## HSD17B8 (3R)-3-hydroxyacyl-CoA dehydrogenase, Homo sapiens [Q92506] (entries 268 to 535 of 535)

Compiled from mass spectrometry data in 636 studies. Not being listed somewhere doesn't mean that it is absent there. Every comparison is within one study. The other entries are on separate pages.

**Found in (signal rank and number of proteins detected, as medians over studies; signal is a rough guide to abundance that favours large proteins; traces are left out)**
RC-K8 cells: #3800 of 7800 (1 study)
293T cells (Homo sapiens with Severe acute respiratory syndrome coronavirus 2): #3700 of 7600 (1 study)
monocyte-derived mature dendritic cells (Homo sapiens with Human alphaherpesvirus 1): #2700 of 3900 (1 study)
induced pluripotent stem cells: #3800 of 7800 (3 studies, 2400 to 4100)
MDA-MB-231 cells: #3400 of 6100 (8 studies, middle half 2900 to 3600)
iPSC-derived retinal pigment epithelium: #3800 of 7600 (1 study)
HCT116 cells: #3600 of 6900 (10 studies, middle half 3000 to 4100)
peripheral blood leukemia cells: #3200 of 5600 (3 studies, 2600 to 3300)
neural progenitor cells: #3300 of 5700 (1 study)
CD4+ CAR-T cells: #3100 of 5100 (1 study)
pelvis: #3200 of 5400 (1 study)
DKFZ-BT66 cells: #3300 of 5700 (1 study)
blood outgrowth endothelial cells: #4000 of 8300 (1 study)
differentiated neural progenitor cells: #3400 of 5900 (1 study)
143B cells: #2900 of 4500 (1 study)
colorectal cancer organoids: #3500 of 6400 (1 study)
midbrain organoids: #3500 of 6300 (1 study)
KM12C cells: #3600 of 6800 (1 study)
NCI-H929 cells: #4100 of 8500 (1 study)
dermal microvascular endothelial cells: #3500 of 6500 (1 study)
JJN-3 cells: #4000 of 8400 (1 study)
pelvis bone marrow: #3300 of 5500 (1 study)
urinary bladder: #3000 of 4600 (1 study)
medulloblastoma: #3900 of 7700 (2 studies, 3400 to 4400)
BT-20 cells: #3500 of 6000 (2 studies, 1900 to 5000)
iPSC-derived midbrain progenitor cells: #3600 of 6700 (1 study)
A549 cells: #3800 of 7300 (13 studies, middle half 3400 to 4600)
brain endothelial cells: #4100 of 8500 (1 study)
astrocytes: #3400 of 5600 (1 study)
T-ALL cells: #3900 of 7500 (1 study)
synovial membrane: #3800 of 7000 (1 study)
pericytes: #3600 of 6500 (1 study)
brain organoids (Homo sapiens with Oropouche virus): #3300 of 5200 (1 study)
MEG-01 cells: #3900 of 7300 (2 studies, 2700 to 5100)
astrocytes (Homo sapiens with Severe acute respiratory syndrome coronavirus 2): #3400 of 5600 (1 study)
peripheral blood AML blasts: #3400 of 5500 (1 study)
A549 cells (Homo sapiens with Influenza B virus): #3400 of 5300 (1 study)
Hep3B2.1-7 cells: #3700 of 6600 (1 study)
vertebra bone marrow: #3400 of 5400 (1 study)
NCI-H2030 cells: #3600 of 6200 (1 study)
AML blasts: #3500 of 5800 (2 studies, 3200 to 3800)
astrocytes (Homo sapiens with Human immunodeficiency virus 1 with Severe acute respiratory syndrome coronavirus 2): #3500 of 5600 (1 study)
cancer cell lines: #4000 of 7300 (1 study)
luminal progenitor cells: #3600 of 5800 (1 study)
PSN1 cells: #4400 of 8900 (1 study)
pericytes (Homo sapiens with Severe acute respiratory syndrome coronavirus 2): #3800 of 6500 (1 study)
HAP1 cells: #3900 of 7000 (6 studies, 2800 to 4500)
articular chondrocytes: #4000 of 7200 (1 study)
HBEC3-KT cells: #3200 of 4600 (1 study)
Huh7 cells: #4100 of 7500 (6 studies, 1800 to 6800)
kidney tubular epithelial cells: #4500 of 9200 (1 study)
OVSAHO cells: #3300 of 5000 (1 study)
SK-MEL-28 cells: #4900 of 11000 (1 study)
HEK293T cells: #4100 of 7200 (12 studies, middle half 3300 to 4400)
SW480 cells: #4000 of 6900 (5 studies, 3100 to 4600)
Huh7 cells (Homo sapiens with Severe acute respiratory syndrome coronavirus 2): #4200 of 7600 (1 study)
HEK293 cells: #4100 of 7100 (22 studies, middle half 3400 to 4500)
Panc 10.05 cells: #3600 of 5500 (1 study)
HUVEC: #4600 of 8900 (2 studies, 3200 to 5900)
KM12SM cells: #4000 of 6700 (1 study)
SUM159PT cells: #3800 of 6000 (4 studies, 2200 to 4200)
pericytes (Homo sapiens with Human immunodeficiency virus 1 with Severe acute respiratory syndrome coronavirus 2): #3900 of 6500 (1 study)
cultured cancer cells: #4500 of 8300 (1 study)
renal proximal tubular epithelial cells: #4300 of 7500 (1 study)
glioma stem cells: #4100 of 7000 (1 study)
induced hepatocytes: #3800 of 5900 (1 study)
medulloblastoma tumor: #4500 of 8300 (1 study)
Ewing sarcoma cells: #4200 of 7300 (1 study)
OCI-Ly1 cells: #4400 of 7900 (1 study)
EOL-1 cells: #3800 of 5900 (1 study)
double-positive cells: #3800 of 5800 (1 study)
QBI-293 cells: #4200 of 7000 (1 study)
SW620 cells: #4200 of 6800 (3 studies, 2800 to 4300)
EBC-1 cells: #4300 of 7100 (1 study)
vertebra: #3900 of 5700 (1 study)
renal proximal tubular epithelial cells (Homo sapiens with BK polyomavirus): #4400 of 7500 (1 study)
H441 cells: #4500 of 7700 (2 studies, 4400 to 4600)
head and neck squamous cell carcinoma tumor: #4900 of 9200 (1 study)
iPSC-derived neurons: #4500 of 7500 (4 studies, 4300 to 5400)
OCI-AML3 cells: #4000 of 6000 (1 study)
HT-1080 cells: #4700 of 8200 (3 studies, 3500 to 4900)
valve interstitial cells: #4500 of 7600 (1 study)
A549 cells (Homo sapiens with Severe acute respiratory syndrome coronavirus 2): #4000 of 6000 (2 studies, 3000 to 5000)
retinal pigment epithelium: #4400 of 7100 (1 study)
gastric cancer cell lines: #4500 of 7500 (1 study)
neurons: #4000 of 5800 (1 study)
umbilical vein endothelial cells: #4200 of 6500 (1 study)
A2780 cells: #4100 of 6100 (2 studies, 3400 to 4900)
induced neurons: #4700 of 7600 (3 studies, 3000 to 4800)
SIG-M5 cells: #4100 of 5800 (1 study)
THP-1 macrophages (Homo sapiens with Vaccinia virus): #4600 of 7200 (1 study)
MCF7 and T47D cells: #4600 of 7400 (1 study)
THP-1 macrophages: #4300 of 6300 (2 studies, 3800 to 4800)
placenta barrier model: #4600 of 7200 (1 study)
PEO1 cells: #4300 of 6300 (1 study)
liver sinusoidal endothelial cells: #4600 of 6800 (1 study)
KM12 cells: #4600 of 6700 (1 study)
GP2d cells: #4600 of 6700 (1 study)
BT-549 cells: #4800 of 7000 (1 study)
TEX cells: #4700 of 6800 (1 study)
iPSC-derived neural cells: #5300 of 8300 (1 study)
COR-L24 cells: #5400 of 8500 (1 study)
U-87 MG cells: #5000 of 7400 (1 study)
HEK293 Flp-In cells: #5400 of 8400 (1 study)
MEL202 R625G-DEG cells: #5400 of 7900 (1 study)
hippocampal graft (Homo sapiens with Mus musculus): #5300 of 7600 (1 study)
endothelial colony forming cells: #5600 of 8300 (1 study)
embryoid bodies: #6200 of 9000 (1 study)
1321N1 cells: #7000 of 11000 (1 study)

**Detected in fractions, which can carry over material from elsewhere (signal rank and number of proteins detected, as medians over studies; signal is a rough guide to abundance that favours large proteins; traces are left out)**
liver, mitochondria: #110 of 480 (1 study)
liver, low-speed pellet: #310 of 3600 (1 study)
HEK293T cells, mitochondria: #580 of 2800 (1 study)
liver, microsomes: #770 of 3800 (1 study)
liver, RIPA-soluble fraction: #620 of 2200 (1 study)
HEK293F cells, microsomes: #950 of 3500 (1 study)
HEK293 cells, mitochondria: #1300 of 4900 (4 studies, 340 to 2000)

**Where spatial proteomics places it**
mitochondrion: U2OS cells, NCI-H2009 cells, Flp-In 293 cells, MRC-5 cells, fibroblasts, liver, HEK293 cells, THP-1 cells, iNeurons, iPSC-CMs, A549 cells

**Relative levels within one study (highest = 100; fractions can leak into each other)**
prostate cancer cell lines 100, bone cancer cell lines 41, autonomic ganglia cancer cell lines 40, endometrium cancer cell lines 39, down to thyroid cancer cells 7
HCC1937 cells 100, LCC2 cells 80, SK-BR-3 cells 79, MCF7 cells 78, down to BT-549 cells 17
T47D cells 100, CAL-51 cells 59, HCC1419 cells 59, SUM149PT cells 58, down to MDA-MB-157 cells 29
HCC1937 cells 100, MDA-MB-453 cells 85, SUM185PE cells 81, HCC2157 cells 64, down to HCC1599 cells 32
hepatocytes 100, Kupffer cells 7, liver sinusoidal endothelial cells 1, hepatic stellate cells 1
SK-MEL-1 cells 100, G-361 cells 100, SH-4 cells 91, A375 cells 60, down to SK-MEL-3 cells 22
MOLT-14 cells 100, MOLT-13 cells 86, RPMI-8402 cells 83, CCRF-HSB-2 cells 76, down to SUP-B15 cells 19
KYSE-270 cells 100, TT cells 66, SU.86.86 cells 50, COR-L24 cells 18
HepG2 cells 100, Hep3B cells 66, HLF cells 54, PLC/PRF/5 cells 46, down to SNU-182 cells 4
K562 cells 100, MCF7 cells 75, Jurkat cells 65, NCI-H2030 cells 49, down to NCI-H1975 cells 16
AsPC-1 cells 100, Panc 10.05 cells 37, PANC-1 cells 21, SW1990 cells 14, down to MIA PaCa-2 cells 1
LNCaP cells 100, Jurkat cells 6, HepG2 cells 6, A549 cells 4, down to RKO cells 1
NIH:OVCAR-3 cells 100, IGROV1 cells 90, KURAMOCHI cells 66, OVSAHO cells 47, down to JHOC-5 cells 24
MCF10A cells 100, BT-549 cells 1, MDA-MB-231 cells 1
fractions of MDA-MB-231 cells: motile vesicles 100, blebbisomes 31, large extracellular vesicles 29, small extracellular vesicles 7

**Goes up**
22Rv1 prostate cancer cells vs benign RWPE-1 cells, both in MEM — human 22Rv1 prostate cancer cells vs human RWPE-1 benign prostate epithelial cells — 1.8x (n=3)
cortical organoids (BrainPhys medium) vs undifferentiated iPSCs — 10-week cortical organoids differentiated from human induced pluripotent stem cells vs human induced pluripotent stem cells (UCLiOO017-A-1 line) — 2.6x (n=3)
Torin vs DMSO — cultured human cells (FamC set) — 1.4x (n=4)
Torin vs DMSO — cultured human cells (FamB set) — 1.4x (n=4)
STM METTL3 inhibitor vs DMSO — cultured human cells — 1.4x (n=4)
30 days of differentiation vs undifferentiated stem cells — human neocortex-derived neuroepithelial stem cell cultures — 13x (n=3)
60 days of differentiation vs undifferentiated stem cells — human neocortex-derived neuroepithelial stem cell cultures — 28x (n=3)
90 days of differentiation vs undifferentiated stem cells — human neocortex-derived neuroepithelial stem cell cultures — 24x (n=3)
120 days of differentiation vs undifferentiated stem cells — human neocortex-derived neuroepithelial stem cell cultures — 24x (n=2)
rosiglitazone vs solvent control — adipocytes differentiated in culture from stromal vascular fraction cells of human subcutaneous adipose tissue — 3.5x (n=7)
doxycycline-induced EWSR1-FLI1 knockdown vs untreated — human EW-7 Ewing sarcoma cells with doxycycline-inducible EWSR1-FLI1 shRNA — 1.6x (n=3)
5 µM FRB44 vs untreated — patient-derived GNS166 glioma stem cells cultured as adherent neural stem cell cultures — 1.7x (n=4)
5 µM FRB56 vs untreated — patient-derived GNS166 glioma stem cells cultured as adherent neural stem cell cultures — 1.9x (n=4)
E326K GCase overexpression vs empty vector — human Flp-In T-REx HEK293 cells inducibly expressing V5-FLAG-tagged GCase or empty vector — 2.1x (n=2)
L444P GCase overexpression vs empty vector — human Flp-In T-REx HEK293 cells inducibly expressing V5-FLAG-tagged GCase or empty vector — 1.7x (n=2)
narciclasine (24 h) vs DMSO — human HMC3 microglial cells — 1.8x (n=3)
Torin2 (24 h) vs DMSO — human HMC3 microglial cells — 2.1x (n=3)
PHD2 and GSTP1 double knockout vs control — human HT29 colorectal cancer cells — 1.6x (n=3)
day 7 vs day 0 of differentiation — human imBMEP-A immortalized bone marrow erythroid progenitor cells — 1.9x (n=8)
Ngn2-induced neurons (18 days) vs hiPSCs — human hiPSC-derived Ngn2-induced neurons vs human hiPSCs — 2.7x (n=2)
day 1 vs day 0 of neuronal differentiation — H9 human embryonic stem cells differentiating into induced neurons by NGN2 induction — 1.3x (n=2)
day 2 vs day 0 of neuronal differentiation — H9 human embryonic stem cells differentiating into induced neurons by NGN2 induction — 2.7x (n=2)
day 4 vs day 0 of neuronal differentiation — H9 human embryonic stem cells differentiating into induced neurons by NGN2 induction — 6.8x (n=2)
day 6 vs day 0 of neuronal differentiation — H9 human embryonic stem cells differentiating into induced neurons by NGN2 induction — 5.9x (n=2); this study has 3 more such comparisons
day 7 of neuronal induction vs undifferentiated iPSCs — human iPSC-derived cells carrying doxycycline-inducible NGN2, cultured feeder-free — 3.1x (n=3)
day 14 of neuronal induction vs undifferentiated iPSCs — human iPSC-derived cells carrying doxycycline-inducible NGN2, cultured feeder-free — 3.5x (n=3)
iPSC 201B7 vs parental dermal fibroblasts — human induced pluripotent stem cells 201B7 vs human dermal fibroblasts HDF1388 in culture — 4.2x (n=3)
day 17 of differentiation vs day 0 — human induced pluripotent stem cells differentiated into keratinocytes in culture — 3.3x (n=5)
day 3 of neuronal differentiation vs undifferentiated iPSCs — human KOLF2.1J iPSCs differentiated into neurons in culture — 4.8x (n=5)
day 7 of neuronal differentiation vs undifferentiated iPSCs — human KOLF2.1J iPSCs differentiated into neurons in culture — 5.6x (n=5)
day 10 of neuronal differentiation vs undifferentiated iPSCs — human KOLF2.1J iPSCs differentiated into neurons in culture — 6.5x (n=5)
day 14 of neuronal differentiation vs undifferentiated iPSCs — human KOLF2.1J iPSCs differentiated into neurons in culture — 5.6x (n=5); this study has 2 more such comparisons
day 17 of differentiation vs day 0 iPSCs — human Ff-I01 iPSCs differentiated into hepatocyte-like cells in 2D culture — 1.6x (n=2)
differentiation day 1 (24 h) vs proliferating myoblasts (day -1) — immortalized human KM155C25 skeletal muscle satellite cells — 1.3x (n=3)
differentiation day 2 (48 h) vs proliferating myoblasts (day -1) — immortalized human KM155C25 skeletal muscle satellite cells — 1.6x (n=3)
differentiation day 3 (72 h) vs proliferating myoblasts (day -1) — immortalized human KM155C25 skeletal muscle satellite cells — 1.7x (n=3)
differentiation day 4 (96 h) vs proliferating myoblasts (day -1) — immortalized human KM155C25 skeletal muscle satellite cells — 1.8x (n=3)
hepatocellular carcinoma vs intrahepatic cholangiocarcinoma on normal liver — fresh-frozen tumour tissue from patients with liver or bile duct cancers — 3.5x (n=6)
apalutamide-resistant vs parental — human LNCaP prostate cancer cells grown in 2D culture — 3x (n=3)
apalutamide-resistant vs parental — human LNCaP prostate cancer cells grown as 3D organoids in matrix — 1.6x (n=4)
LNCaP prostate cancer cells vs benign RWPE-1 cells, both in MEM — human LNCaP prostate cancer cells vs human RWPE-1 benign prostate epithelial cells — 4.8x (n=3)
CD44 siRNA knockdown vs control — human MDA-MB-231 breast cancer cells — 1.6x (n=3)
E14 (1 µM, 18 h) vs DMSO — human MM.1S multiple myeloma cells — 1.8x (n=4)
crenolanib plus HPI-1 combination vs DMSO control — human MOLM-14 acute myeloid leukemia cells — 1.3x (n=3)
day 10 vs day 1 of differentiation, without IGF1 — primary human myotubes differentiated in culture from skeletal muscle myoblasts in serum-free medium — 4.5x (n=4)
day 10 vs day 1 of differentiation, with IGF1 — primary human myotubes differentiated in culture from skeletal muscle myoblasts in serum-free medium — 2.3x (n=4)
DOT1L inhibitor plus EZH2 inhibitor vs DMSO — human OCI-Ly8 diffuse large B cell lymphoma cells — 1.7x (n=4)
vvDD-IL2 vaccinia virus infection vs mock — human PANC-1 pancreatic carcinoma cells — 1.4x (n=4)
PRLX-93936 (500 nM, 10 h) vs DMSO — human PANC-1 pancreatic cancer cells — 1.6x (n=3)
RMC-7977 (168 h) vs DMSO — human PANC-1 pancreatic cancer cells — 1.5x (n=3)
day 59 duct-like organoids vs day 13 pancreatic progenitors — pancreatic cells differentiated in vitro from human embryonic stem cell line HUES8 — 3x (n=3)
500 nM brequinar (7 days) vs DMSO — human PaTu-8902 pancreatic cancer cells — 1.4x (n=3)
5 uM brequinar (7 days) vs DMSO — human PaTu-8902 pancreatic cancer cells — 1.6x (n=3)
long-term zinc treatment vs untreated — human PC-3 prostate cancer cells — 20x (n=3)
ZNF217 knockout vs wild type — human RC-K8 lymphoma cell clones — 1.6x (n=4)
day 3 vs day 0 of neuronal induction, 2D culture — human ReNcell neural stem cells differentiated into neurons — 1.5x (n=2)
day 8 vs day 0 of neuronal induction, 2D culture — human ReNcell neural stem cells differentiated into neurons — 2.1x (n=2)
day 18 vs day 0 of neuronal induction, 2D culture — human ReNcell neural stem cells differentiated into neurons — 2.9x (n=2)
day 3 vs day 0 of neuronal induction, 3D culture — human ReNcell neural stem cells differentiated into neurons — 1.5x (n=2); this study has 2 more such comparisons
differentiated vs undifferentiated, wild type — human SH-SY5Y neuroblastoma cells — 1.6x (n=3)
FT671 vs DMSO, undifferentiated — human SH-SY5Y neuroblastoma cells — 2.1x (n=3)
retinoic acid in 10% FBS for 6 days vs undifferentiated — human SH-SY5Y neuroblastoma cells — 2.6x (n=3)
retinoic acid then retinoic acid plus TPA in 10% FBS for 6 days vs undifferentiated — human SH-SY5Y neuroblastoma cells — 2.4x (n=3)
retinoic acid in 3% FBS for 6 days vs undifferentiated — human SH-SY5Y neuroblastoma cells — 2.1x (n=3)
retinoic acid then retinoic acid plus TPA in 3% FBS for 6 days vs undifferentiated — human SH-SY5Y neuroblastoma cells — 2.2x (n=3)
differentiation for 10 days vs undifferentiated, wild type — human SH-SY5Y neuroblastoma cells — 1.7x (n=3)
long-term endurance training vs untrained, in men — vastus lateralis skeletal muscle of adult men — 1.3x (n=9)
long-term endurance training vs untrained, in women — vastus lateralis skeletal muscle of adult women — 1.5x (n=8)
abrocitinib 4 weeks vs before treatment, lesional skin — skin tape strips from adults with moderate-to-severe atopic dermatitis, abrocitinib arm — 2.2x (n=11)
semantic dementia vs non-demented controls — laser-microdissected grey matter of temporal cortex from human post-mortem brain — 1.8x (n=22)
early-onset Alzheimer's disease vs age-matched cognitively unimpaired younger controls — post-mortem middle temporal lobe grey matter from human donors — 1.6x (n=11)
MVA infection (12 h) vs mock-infected (12 h) — PMA-differentiated human THP-1 macrophages — 1.4x (n=2)
MVA infection with cytosine arabinoside (12 h) vs mock-infected (12 h) — PMA-differentiated human THP-1 macrophages — 1.4x (n=2)
TA shRNA knockdown vs wild type (10 days) — human WaGa Merkel cell carcinoma cells — 1.6x (n=3)

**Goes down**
osteogenic induction for 14 days vs growth medium (day 0), mock control cells — human ASC/TERT1 adipose-derived mesenchymal stem cells carrying an empty vector — 2x (n=3)
osteogenic induction for 14 days vs growth medium (day 0), control shRNA cells — human ASC/TERT1 adipose-derived mesenchymal stem cells carrying a control shRNA vector — 1.8x (n=3)
EBV infection (4 days) vs uninfected — primary B cells isolated from human peripheral blood and cultured — 1.7x (n=3)
EBV infection (7 days) vs uninfected — primary B cells isolated from human peripheral blood and cultured — 1.6x (n=3)
EBV infection (14 days) vs uninfected — primary B cells isolated from human peripheral blood and cultured — 1.6x (n=3)
BT-549 triple-negative breast cancer cells vs non-tumorigenic MCF-10A cells — human BT-549 breast cancer cells vs human MCF-10A breast epithelial cells — 66x (n=9)
SARS-CoV-2 infection (24 h) vs mock — human Calu-3 cells — 1.3x (n=3)
hESC-macrophage engraftment vs no macrophages, day 3 — engineered cardiac microtissues from human embryonic stem cell-derived cardiomyocytes and fibroblasts — 1.7x (n=7)
hESC-macrophage engraftment vs no macrophages, day 14 — engineered cardiac microtissues from human embryonic stem cell-derived cardiomyocytes and fibroblasts — 1.6x (n=9)
colorectal cancer vs adenoma — colorectal carcinoma tissue vs colorectal adenoma tissue — 1.8x (n=30)
STOML2 knockout vs wild type — mitochondria isolated from cultured human cells — 1.9x (n=3)
covalent PIN1 inhibitor CL71 vs DMSO — cultured human cells — 1.3x (n=2)
neoplastic parenchyma vs histologically healthy acinar parenchyma — microdissected parenchymal regions of pancreas from pancreatic ductal adenocarcinoma patients — 2.1x (n=9)
invasive carcinoma vs FOXJ1-negative epithelium — laser-microdissected epithelial cells from human fallopian tube lesions and high-grade serous carcinoma — 1.8x (n=6)
BRG1 knockout after 8 months vs early time point — human HCT116 colorectal cancer cells — 1.4x (n=2)
AAV5 triple transfection (72 h) vs mock transfection — human FreeStyle 293-F (HEK293) suspension cells — 1.9x (n=3)
GTPBP8 knockout vs wild type — mitochondria isolated from human HEK293 cells — 3.1x (n=3)
ATP5F1B knockout vs wild type — human HEK293 cells — 2.7x (n=3)
MLN4924 (2 µM, 24 h) vs DMSO — human HEK293T cells — 1.5x (n=3)
NCGC-6782 (1 µM, 24 h) vs DMSO — human HT-1080 cells — 2x (n=4)
lesional vs non-lesional skin of psoriasis patients — laser-microdissected inner epidermis (excluding stratum corneum) of human skin biopsies — 1.6x (n=8)
Crohn's disease vs healthy control — intestinal biopsies (ileum or colon) from newly diagnosed, treatment-naive patients and healthy controls — 1.9x (n=67)
day 4 of differentiation vs day 0 iPSCs — human Ff-I01 iPSCs differentiated into hepatocyte-like cells in 2D culture — 1.7x (n=2)
day 7 of differentiation vs day 0 iPSCs — human Ff-I01 iPSCs differentiated into hepatocyte-like cells in 2D culture — 1.5x (n=3)
day 9 of differentiation vs day 0 iPSCs — human Ff-I01 iPSCs differentiated into hepatocyte-like cells in 2D culture — 1.5x (n=3)
chromophobe renal cell carcinoma tumour vs adjacent healthy kidney tissue — adjacent non-tumour kidney tissue from patients with chromophobe renal cell carcinoma — 2x (n=10)
hepatocellular carcinoma tumor vs adjacent non-tumor tissue — liver tissue from patients with hepatocellular carcinoma — 4.8x (n=124)
hepatocellular carcinoma tumor vs matched adjacent non-tumor tissue — liver tissue of hepatocellular carcinoma patients — 4.5x (n=8)
lymphocyte-rich hepatocellular carcinoma vs adjacent normal tissue — formalin-fixed paraffin-embedded liver tissue from patients with hepatocellular carcinoma — 2x (n=13)
severe alcohol-related hepatitis vs healthy liver — RIPA-soluble protein fraction of human liver tissue — 2.1x (n=11)
severe alcohol-related hepatitis vs healthy liver — RIPA-insoluble protein fraction of human liver tissue — 2.2x (n=11)
fibrotic honeycomb airways vs non-fibrotic control airways — airway cells laser-microdissected from human lung tissue sections — 1.5x (n=6)
doxycycline-induced expanded PABPN1 (Ala16) vs vehicle — cytosolic fraction of human MB135 myoblasts with inducible PABPN1 Ala16 — 2x (n=3)
TGF-β1 (10 days) vs untreated — human MCF10A cells — 1.4x (n=2)
long-term estrogen-deprived (LTED) cells in their own estrogen-free medium vs parental cells in normal medium — human MCF7 breast cancer cells — 1.6x (n=3)
MDA-MB-231 triple-negative breast cancer cells vs non-tumorigenic MCF-10A cells — human MDA-MB-231 breast cancer cells vs human MCF-10A breast epithelial cells — 55x (n=9)
pancreatic ductal adenocarcinoma vs normal — formalin-fixed paraffin-embedded pancreas tissue from people — 3.1x (n=9)
PC3 prostate cancer cells vs benign RWPE-1 cells, both in MEM — human PC3 prostate cancer cells vs human RWPE-1 benign prostate epithelial cells — 2.9x (n=3)
signet ring carcinoma cells vs non-cancerous epithelial cells — laser-microdissected cells from formalin-fixed prostate tissue of a patient with signet ring cell carcinoma — 3.1x (n=3)
JNJ-64619178 plus indisulam (96 h) vs DMSO — human PSN1 pancreatic cancer cells — 2.6x (n=8)
48 h after enzymatic dissociation vs undissociated monolayer — human induced pluripotent stem cell-derived retinal pigment epithelium monolayers — 1.6x (n=3)
VZV infection (30 h) vs uninfected — human SK-N-BE2 neuroblastoma cells — 1.8x (n=4)
CPSF6 knockdown vs non-silencing control, both at 32 °C — human U-2 OS osteosarcoma cells — quantified only in control 32 °C (n=4)
TBXT-inhibiting DARPin D4 vs control DARPin E3_5, both with IGFBP3 knockout — human UM-Chor1 chordoma cells expressing Cas9 — quantified only in IGFBP3 KO (n=3)
etoposide-resistant WERI-ETOR vs parental WERI-RB1 — human WERI-RB1 retinoblastoma cells — 1.6x (n=5)

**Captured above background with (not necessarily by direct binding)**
GST-Spike tail (1237-1273) pull-down vs GST alone — glutathione-Sepharose pull-downs from human 293T cell lysate — quantified only in Full tail (n=3)
MTS-APEX2 labelling pull-down vs negative control — streptavidin pull-downs of biotin-labelled proteins from human HEK293 cells expressing mitochondrial matrix-targeted APEX2 — quantified only in MTS-APEX2 (n=3)

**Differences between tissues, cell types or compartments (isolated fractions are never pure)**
membrane/organelle fraction vs cytosol, resting cells — Homo sapiens CD4+ T cells — 3.4x higher (n=3)
cultured fibroblasts vs cultured keratinocytes — Homo sapiens — quantified only in keratinocytes (n=5)
nuclear fraction vs cytoplasmic fraction — Homo sapiens HEK293F cells — 3.1x lower (n=4)
hepatic stellate cells vs hepatocytes — Homo sapiens — 230x lower (n=3)
HepG2 cells vs PH5CH hepatocytes — Homo sapiens — 4.6x higher (n=3)
neurites vs somata, wild-type ZNF804A — Homo sapiens iPSC-derived cortical neurons — 1.8x lower (n=5)
KURAMOCHI vs CAOV3 cells — Homo sapiens — 1.9x higher (n=6)
CD44-negative GLAST-negative oligodendrocyte-like cells vs CD44-positive GLAST-positive astrocyte-like cells — sorted cells of the IDH1-mutant astrocytoma-derived line LGG275 after growth factor withdrawal — 2x lower (n=3)
liver sinusoidal endothelial cells vs hepatocytes — Homo sapiens — 140x lower (n=3)
MoVes vs small EVs — extracellular vesicles from human MDA-MB-231 breast cancer cells — 15x higher (n=3)
nucleus vs whole cell input — human neural stem cells — 1.6x lower (n=4)
nucleus vs cytosol — human neural stem cells — 1.9x lower (n=4)
PC3 vs 22RV1 cells, both vehicle controls in full medium — Homo sapiens — quantified only in 22RV1 control (n=2)
type II vs type I fibers, before training — Homo sapiens skeletal muscle — 1.6x lower (n=12)